**UBR4 – E3 ubiquitin-protein ligase UBR4, Homo sapiens (entries 1 to 263 of 1055)**

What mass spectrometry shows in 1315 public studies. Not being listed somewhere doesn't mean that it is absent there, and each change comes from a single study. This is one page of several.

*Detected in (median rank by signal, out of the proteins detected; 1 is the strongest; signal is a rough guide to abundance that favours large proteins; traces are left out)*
  cervical squamous cell carcinoma cells — no. 14 of 6300 (1 study)
  cultured breast cell line — no. 37 of 6900 (1 study)
  ovarian clear cell carcinoma cells — no. 39 of 6100 (1 study)
  OCI-Ly1 cells — no. 60 of 7900 (1 study)
  THP-1 macrophages (Homo sapiens with Vaccinia virus) — no. 58 of 7200 (1 study)
  LM2 cells — no. 61 of 7400 (1 study)
  giant cell tumor of bone cells — no. 68 of 7000 (1 study)
  MRC-5 cells (Homo sapiens with Simian adenovirus Y25 with Severe acute respiratory syndrome coronavirus 2) — no. 64 of 5900 (1 study)
  osteosarcoma cells — no. 72 of 7100 (1 study)
  iPSC-derived neural cells — no. 80 of 8300 (1 study)
  MDA-MB-231-LM2 cells — no. 73 of 5600 (1 study)
  HCCLM3 cells — no. 76 of 5800 (1 study)
  HFFF2 cells (Homo sapiens with Human betaherpesvirus 5) — no. 84 of 6800 (1 study)
  A549-hACE2 cells (Homo sapiens with Severe acute respiratory syndrome coronavirus 2) — no. 85 of 6700 (1 study)
  A549 cells (Homo sapiens with Simian adenovirus Y25 with Severe acute respiratory syndrome coronavirus 2) — no. 86 of 6400 (1 study)
  iPSC-derived neuronal cells — no. 95 of 7600 (1 study)
  SNU-C5 cells (Homo sapiens with Escherichia coli) — no. 100 of 9100 (1 study)
  A549-hACE2 cells — no. 90 of 6700 (1 study)
  MCF7 and T47D cells — no. 97 of 7400 (1 study)
  D283 Med cells — no. 120 of 9600 (1 study)
  JJN-3 cells — no. 110 of 8400 (1 study)
  RC-K8 cells — no. 110 of 7800 (1 study)
  HFFF-TERT fibroblasts (Homo sapiens with Human betaherpesvirus 5) — no. 100 of 7000 (2 studies, 95 to 110)
  SNU-C5 cells — no. 110 of 8000 (1 study)
  NCI-H929 cells — no. 120 of 8500 (1 study)
  osteoblasts — no. 110 of 7100 (1 study)
  fibroblasts (Homo sapiens with Murine respirovirus) — no. 110 of 7300 (1 study)
  NALM-6 cells — no. 120 of 8100 (1 study)
  mesangial cells — no. 110 of 6800 (1 study)
  renal proximal tubular epithelial cells (Homo sapiens with BK polyomavirus) — no. 130 of 7500 (1 study)
  HFFF2 cells — no. 130 of 6700 (1 study)
  renal proximal tubular epithelial cells — no. 130 of 7500 (1 study)
  testis — no. 120 of 5700 (1 study)
  urothelial cells — no. 130 of 7500 (1 study)
  urothelial cells (Homo sapiens with BK polyomavirus) — no. 140 of 7500 (1 study)
  embryoid bodies — no. 140 of 7200 (1 study)
  1BR3-hTERT cells — no. 150 of 7400 (1 study)
  SNU-423 cells — no. 140 of 6600 (1 study)
  urothelial tumoroids — no. 110 of 3800 (1 study)
  TEX cells — no. 150 of 6800 (1 study)
  NCI-H1568 cells — no. 150 of 7200 (1 study)
  KM12L4a cells — no. 140 of 5600 (1 study)
  fibroblasts (Homo sapiens with human cytomegalovirus) — no. 150 of 6600 (1 study)
  kidney tubular epithelial cells — no. 180 of 9200 (1 study)
  endothelial cells — no. 130 of 4300 (1 study)
  pleura — no. 150 of 5500 (1 study)
  KBM-7 cells — no. 190 of 7500 (1 study)
  K029A cells — no. 180 of 6600 (1 study)
  HFFF-TERT fibroblasts — no. 190 of 6900 (2 studies, 110 to 270)
  metastatic pancreatic ductal adenocarcinoma tumor — no. 200 of 7000 (1 study)
  1321N1 cells — no. 250 of 11000 (1 study)
  A549 cells (Homo sapiens with Human adenovirus C serotype 5) — no. 180 of 5600 (1 study)
  GSC456 glioblastoma stem cells — no. 200 of 7000 (1 study)
  lymphoblastoid cells — no. 150 of 3600 (2 studies, 68 to 230)
  iPSC-derived retinal pigment epithelium — no. 210 of 7600 (1 study)
  HFFF-TERT fibroblasts (Homo sapiens with Vaccinia virus) — no. 210 of 6900 (2 studies, 110 to 300)
  GP2d cells — no. 200 of 6200 (1 study)
  urothelial tumor cells — no. 160 of 3700 (1 study)
  MEL202 R625G-DEG cells — no. 230 of 7900 (1 study)
  intestinal epithelial cell monolayers — no. 200 of 5500 (1 study)
  placenta barrier model — no. 230 of 7000 (1 study)
  iPS cells — no. 160 of 3400 (5 studies, 53 to 1200)
  colorectal cancer organoids — no. 230 of 6200 (3 studies, 52 to 1000)
  HFFF-TERT fibroblasts (Homo sapiens with human cytomegalovirus) — no. 220 of 5800 (1 study)
  Hep3B2.1-7 cells — no. 240 of 6600 (1 study)
  tumor pericytes — no. 220 of 5600 (1 study)
  Patu-T cells — no. 160 of 2800 (1 study)
  cultured cancer cells — no. 270 of 8300 (1 study)
  stem cell-derived cerebral organoids — no. 220 of 5600 (1 study)
  head and neck squamous cell carcinoma tumor — no. 300 of 9200 (1 study)
  SET-2 cells — no. 240 of 5900 (1 study)
  A673 cells — no. 250 of 5900 (2 studies, 190 to 300)
  Ewing sarcoma xenograft tumors (Homo sapiens with Mus musculus) — no. 240 of 5600 (1 study)
  LS180 cells — no. 340 of 11000 (1 study)
  CHME3 cells — no. 210 of 3800 (1 study)
  Panc 10.05 cells — no. 260 of 5500 (1 study)
  low-grade serous ovarian cancer cells — no. 200 of 3400 (1 study)
  Tig120 fibroblasts — no. 210 of 3500 (1 study)
  bladder cancer cell lines — no. 250 of 4900 (1 study)
  COR-L24 cells — no. 340 of 8500 (1 study)
  UT-7 cells — no. 280 of 5900 (1 study)
  Ewing sarcoma cells — no. 320 of 7300 (1 study)
  UPMM2 cells — no. 210 of 3000 (1 study)
  MDA-MB-468 cells — no. 290 of 5600 (5 studies, 52 to 1200)
  SCaBER cells — no. 300 of 5400 (1 study)
  retinal pigment epithelium — no. 340 of 7100 (1 study)
  TIG-3 cells — no. 330 of 6700 (1 study)
  T2 cells — no. 280 of 4700 (1 study)
  HEL92.1.7 cells — no. 310 of 5800 (1 study)
  femoral artery — no. 250 of 3600 (1 study)
  organotypic epidermis — no. 340 of 6700 (1 study)
  prefrontal cortex — no. 390 of 8500 (1 study)
  Kasumi-1 cells — no. 310 of 5000 (2 studies, 190 to 430)
  UPMM3 cells — no. 250 of 3200 (1 study)
  HaCaT cells (Homo sapiens with Human alphaherpesvirus 1) — no. 340 of 5800 (1 study)
  LNCaP AI cells — no. 360 of 6700 (1 study)
  synovial membrane — no. 380 of 7000 (1 study)
  prostate tumor orthograft (Homo sapiens with Mus musculus) — no. 250 of 3000 (1 study)
  enteroids — no. 360 of 6300 (1 study)
  LM3 cells — no. 340 of 5300 (1 study)
  naive pluripotent stem cells — no. 320 of 4300 (1 study)
  GAMG cells — no. 410 of 7000 (2 studies, 380 to 430)
  TT cells — no. 440 of 8100 (1 study)
  hepatic progenitor cells — no. 290 of 3400 (1 study)
  lentoid bodies — no. 480 of 8700 (1 study)
  cortical organoids — no. 360 of 4900 (4 studies, 93 to 1000)
  reticulocytes — no. 180 of 1200 (1 study)
  OKF6/TERT1 cells — no. 340 of 4100 (1 study)
  SW1990 cells — no. 440 of 7000 (1 study)
  HLE-B3 cells — no. 370 of 4600 (1 study)
  Flp-In T-REx 293 cells — no. 500 of 8300 (1 study)
  Huh7 cells (Homo sapiens with MERS coronavirus) — no. 450 of 6900 (1 study)
  AsPC-1 cells — no. 350 of 4000 (3 studies, 190 to 680)
  SKOV3-IP1 cells — no. 440 of 6300 (1 study)
  A549 cells (Homo sapiens with Influenza B virus) — no. 410 of 5300 (1 study)
  BJ-5ta cells — no. 450 of 6400 (1 study)
  SW1710 cells — no. 280 of 2500 (1 study)
  RS4;11 cells — no. 440 of 5800 (1 study)
  ME-1 cells — no. 430 of 5800 (1 study)
  bone marrow mesenchymal stem cells — no. 420 of 5500 (2 studies, 93 to 760)
  liver sinusoidal endothelial cells — no. 480 of 6800 (1 study)
  MCF7-TR cells — no. 330 of 3100 (1 study)
  UPMD2 cells — no. 340 of 3200 (1 study)
  iPSC-derived astrocytes (Homo sapiens with JC polyomavirus) — no. 520 of 7600 (1 study)
  cancer cell lines — no. 500 of 6900 (2 studies, 180 to 830)
  kidney cortex — no. 360 of 3600 (2 studies, 280 to 450)
  blood — no. 270 of 2000 (2 studies, 160 to 390)
  lung microvascular endothelial cells — no. 420 of 4600 (1 study)
  pancreatic neuroendocrine neoplasm — no. 510 of 7000 (1 study)
  U1 cells (Homo sapiens with Human immunodeficiency virus 1) — no. 500 of 6400 (1 study)
  KG-1 cells — no. 480 of 6000 (1 study)
  RERF-LC-KJ cells — no. 360 of 3300 (1 study)
  A1847 cells — no. 420 of 4400 (1 study)
  SW480 and SW620 cells — no. 380 of 3700 (1 study)
  SKM-1 cells — no. 490 of 6000 (1 study)
  dermal microvascular endothelial cells — no. 530 of 6700 (2 studies, 140 to 920)
  Huh7 cells (Homo sapiens with SARS coronavirus) — no. 520 of 6500 (1 study)
  trophectoderm stem cells — no. 360 of 3000 (1 study)
  pancreatic stellate cells — no. 420 of 4200 (1 study)
  vertebra bone marrow — no. 480 of 5400 (1 study)
  MM6 cells — no. 510 of 5900 (1 study)
  hepatocyte-like cells — no. 380 of 3300 (1 study)
  SD-1 cells — no. 500 of 5700 (1 study)
  A-498 cells — no. 480 of 5300 (2 studies, 150 to 820)
  cancer-associated fibroblasts — no. 550 of 6700 (2 studies, 250 to 840)
  SUM159PT cells — no. 500 of 5600 (5 studies, 41 to 2800)
  patient-derived glioblastoma cells — no. 430 of 4100 (1 study)
  UM-UC-3 cells — no. 440 of 4100 (2 studies, 370 to 510)
  A549 cells (Homo sapiens with Influenza A virus) — no. 570 of 7100 (4 studies, 530 to 1100)
  Hs 578T cells — no. 510 of 5600 (2 studies, 380 to 650)
  bone marrow stromal stem cells — no. 420 of 3700 (1 study)
  iPSC-derived cardioids — no. 470 of 4600 (1 study)
  JeKo-1 cells — no. 520 of 5500 (1 study)
  H1792 cells — no. 380 of 2900 (1 study)
  pericytes — no. 580 of 6500 (1 study)
  ChiPS4 cells — no. 450 of 3900 (1 study)
  tumor — no. 580 of 6200 (1 study)
  HUVEC-CS cells — no. 570 of 5900 (1 study)
  H4 cells — no. 530 of 5100 (1 study)
  ARPE-19 cells — no. 600 of 6600 (2 studies, 220 to 980)
  SK-MEL-28 cells — no. 620 of 7000 (2 studies, 240 to 1000)
  meibomian gland carcinoma cells — no. 450 of 3800 (1 study)
  mesenchymal stem cells — no. 590 of 6300 (3 studies, 230 to 720)
  kidney tubulointerstitium — no. 610 of 6800 (1 study)
  bronchial epithelial cells (Homo sapiens with Severe acute respiratory syndrome-related coronavirus) — no. 550 of 5400 (1 study)
  iPSC-derived cardiac cells — no. 620 of 6800 (1 study)
  acute myeloid leukemia cells — no. 490 of 4300 (1 study)
  hTERT RPE-1 cells — no. 630 of 7100 (3 studies, 82 to 840)
  U937 cells — no. 590 of 6100 (4 studies, 120 to 1000)
  hepatic stellate cells — no. 600 of 6400 (1 study)
  peripheral blood mononuclear cells — no. 590 of 6100 (4 studies, 180 to 2800)
  iPSC-derived myoblasts — no. 570 of 5700 (1 study)
  Mono-Mac-6 cells — no. 580 of 6000 (1 study)
  PNT1A cells — no. 550 of 5300 (1 study)
  HFF-1 cells (Homo sapiens with Human betaherpesvirus 5) — no. 540 of 5100 (1 study)
  bronchial epithelial cells (Homo sapiens with Severe acute respiratory syndrome coronavirus 2) — no. 560 of 5400 (1 study)
  HL-60 cells — no. 560 of 5300 (5 studies, 240 to 1700)
  BJ fibroblasts — no. 380 of 2500 (1 study)
  KG-1a cells — no. 590 of 6000 (1 study)
  MRC-5 cells — no. 530 of 4700 (2 studies, 70 to 990)
  SU.86.86 cells — no. 690 of 7900 (1 study)
  fibroblasts (Homo sapiens with Human betaherpesvirus 5) — no. 640 of 6900 (1 study)
  white matter — no. 470 of 3600 (3 studies, 270 to 2100)
  NB1 cells — no. 710 of 8300 (2 studies, 59 to 1400)
  MKL-1 cells (Homo sapiens with Merkel cell polyomavirus) — no. 490 of 3900 (1 study)
  EOL-1 cells — no. 600 of 5900 (1 study)
  OCI-AML2 cells — no. 620 of 6100 (1 study)
  RKO cells — no. 570 of 5200 (9 studies, middle half 480 to 610)
  dental pulp stem cells — no. 520 of 4400 (1 study)
  skeletal muscle myotubes — no. 460 of 3400 (2 studies, 84 to 840)
  bone marrow reticulocytes — no. 330 of 1700 (1 study)
  NCI-H838 cells — no. 450 of 3100 (1 study)
  OCI-AML5 cells — no. 610 of 5900 (1 study)
  pelvis bone marrow — no. 590 of 5500 (1 study)
  CD34+ hematopoietic stem/progenitor cells — no. 670 of 7000 (1 study)
  SIG-M5 cells — no. 630 of 5800 (1 study)
  synovial fibroblasts — no. 660 of 6000 (1 study)
  HFF cells infected with parasites (Toxoplasma gondii with Homo sapiens) — no. 540 of 4000 (1 study)
  MOLT-4 cells — no. 640 of 5600 (2 studies, 400 to 890)
  liver spheroids — no. 670 of 5900 (1 study)
  T-ALL cells — no. 750 of 7500 (1 study)
  pericytes (Homo sapiens with Human immunodeficiency virus 1 with Severe acute respiratory syndrome coronavirus 2) — no. 700 of 6500 (1 study)
  ABC-1 cells — no. 500 of 3300 (1 study)
  SK-N-BE(2) cells (Homo sapiens with Human alphaherpesvirus 3) — no. 660 of 5600 (1 study)
  PLB-985 cells — no. 680 of 5900 (1 study)
  BT-549 cells — no. 680 of 5900 (4 studies, 190 to 1700)
  WM239A cells — no. 750 of 7200 (1 study)
  PL-21 cells — no. 670 of 5700 (1 study)
  HPNE cells — no. 620 of 4900 (1 study)
  NT2-D1 cells — no. 620 of 4800 (1 study)
  U-87 MG cells — no. 640 of 5200 (4 studies, 170 to 1800)
  LS1034 cells — no. 790 of 7900 (1 study)
  SiHa cells (Homo sapiens with Human papillomavirus type 16) — no. 560 of 3900 (1 study)
  WaGa cells (Homo sapiens with Merkel cell polyomavirus) — no. 580 of 4200 (1 study)
  embryonic stem cells — no. 760 of 7100 (6 studies, 67 to 2200)
  KYSE-270 cells — no. 830 of 8300 (1 study)
  H9 embryonic stem cells — no. 620 of 4600 (1 study)
  PC-3 cells — no. 700 of 5800 (10 studies, middle half 510 to 1500)
  mammary epithelial and breast cancer cell lines — no. 600 of 4300 (1 study)
  skull bone marrow — no. 600 of 4300 (1 study)
  ML-2 cells — no. 700 of 5800 (1 study)
  differentiated neural progenitor cells — no. 720 of 5900 (1 study)
  red blood cells — no. 270 of 800 (4 studies, 170 to 470)
  Caco-2 cells (Homo sapiens with Severe acute respiratory syndrome coronavirus 2) — no. 670 of 5100 (4 studies, 190 to 1600)
  Calu-3 cells (Homo sapiens with Severe acute respiratory syndrome coronavirus 2) — no. 810 of 7400 (4 studies, 82 to 1900)
  induced pluripotent stem cells — no. 790 of 7000 (20 studies, middle half 310 to 1100)
  N/TERT keratinocytes — no. 650 of 4700 (1 study)
  PeTa cells — no. 580 of 3700 (1 study)
  medulloblastoma — no. 850 of 7700 (2 studies, 750 to 950)
  memory T cells — no. 720 of 5500 (1 study)
  pericytes (Homo sapiens with Severe acute respiratory syndrome coronavirus 2) — no. 790 of 6500 (1 study)
  ERα-CALUX cells — no. 680 of 4700 (1 study)
  JHOC-5 cells — no. 820 of 6900 (2 studies, 310 to 1300)
  SUIT-2.028 cells — no. 420 of 1700 (1 study)
  perirhinal cortex — no. 700 of 4900 (1 study)
  naive T cells — no. 740 of 5400 (1 study)
  BLM cells — no. 880 of 7700 (1 study)
  SCC13 cells — no. 660 of 4400 (1 study)
  H4 neuroglioma cells — no. 600 of 3500 (1 study)
  293T cells (Homo sapiens with Severe acute respiratory syndrome coronavirus 2) — no. 880 of 7600 (1 study)
  SK-OV-3 cells — no. 670 of 4400 (4 studies, 350 to 1200)
  pancreatic duct-like organoids — no. 730 of 5200 (2 studies, 660 to 800)
  dermal lymphatic endothelial cells — no. 700 of 4600 (1 study)
  K562 cells — no. 790 of 5900 (24 studies, middle half 230 to 1200)
  valve interstitial cells — no. 900 of 7600 (1 study)
  intestinal organoid monolayers (Homo sapiens with microbial community) — no. 830 of 6300 (1 study)
  THP-1 cells (Homo sapiens with Semliki Forest virus) — no. 730 of 4900 (1 study)
  myoblasts (Homo sapiens with Zika virus) — no. 600 of 3300 (1 study)
  HBEC3-KT cells — no. 710 of 4600 (1 study)
  ovarian tumor — no. 900 of 7300 (3 studies, 650 to 2200)
  proximal tubular epithelial cells — no. 840 of 6400 (1 study)
  BxPC-3 cells — no. 610 of 3300 (3 studies, 610 to 1200)
  DAOY cells — no. 820 of 5900 (2 studies, 680 to 970)
  Merkel cell carcinoma xenograft tumor (Homo sapiens with Mus musculus) — no. 1100 of 11000 (1 study)
  glioblastoma stem cells — no. 630 of 3400 (1 study)
  Caki-2 cells — no. 620 of 3300 (1 study)
  Caco-2 cells — no. 750 of 4900 (6 studies, 360 to 1600)
  2102Ep cells — no. 610 of 3200 (1 study)
  exocrine pancreas parenchyma — no. 830 of 5900 (1 study)
  medulloblastoma tumor — no. 990 of 8300 (1 study)
  H226 cells — no. 610 of 3100 (1 study)
  ACH-3P cells — no. 560 of 2600 (1 study)
  CD4+CCR6+ T cells — no. 780 of 5000 (1 study)